TRA2B (RRM domain-containing protein) in Felis catus

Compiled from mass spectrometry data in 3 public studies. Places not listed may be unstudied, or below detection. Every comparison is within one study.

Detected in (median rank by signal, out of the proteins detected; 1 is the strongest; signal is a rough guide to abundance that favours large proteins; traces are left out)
- connective tissue; rank 540 of 1800 (1 study)
- oocytes; rank 940 of 3200 (1 study)
- brain; rank 900 of 1300 (1 study)